BP0901 – Oxidoreductase in Bordetella pertussis

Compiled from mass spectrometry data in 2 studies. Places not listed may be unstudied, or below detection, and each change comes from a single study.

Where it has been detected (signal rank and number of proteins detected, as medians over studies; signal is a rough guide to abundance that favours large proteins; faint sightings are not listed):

- cultured cells; #1600 of 2300 (1 study)

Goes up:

- hfq deletion vs wild type, both in iron-replete medium [Bordetella pertussis Tohama I cultured in Steiner-Scholte medium]: quantified only in hfq mutant iron-replete (n=4)
- hfq deletion vs wild type, both in iron-depleted medium [Bordetella pertussis Tohama I cultured in Steiner-Scholte medium]: quantified only in hfq mutant iron-depleted (n=4)
- 50 mM MgSO4 modulating conditions vs non-modulating conditions, in wild type [Bordetella pertussis Tohama I cells grown in Stainer-Scholte medium]: 7.1× (n=5)